Title: Arabidopsis thaliana IGMT2 – Indole glucosinolate O-methyltransferase 2

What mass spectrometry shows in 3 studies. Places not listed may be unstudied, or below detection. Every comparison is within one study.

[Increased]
- imbibed (48 h) vs after-ripened seeds, monosomal fraction [seeds of Arabidopsis thaliana accession Col-0]: quantified only in Col IM mono (n=3)
- nitrogen starvation vs control with nitrogen, in atg7 knockout [Arabidopsis thaliana plants]: 3× (n=4)

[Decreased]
- G. diazotrophicus PAL5 volatiles (21 days) vs no volatiles [roots of Arabidopsis thaliana seedlings]: 2.1× (n=3)
- carbon starvation vs control with carbon, in atg5 knockout [Arabidopsis thaliana plants]: quantified only in atg5 control (n=4)
- nitrogen starvation vs control with nitrogen, in atg8 nine-gene mutant [Arabidopsis thaliana plants]: 2.8× (n=4)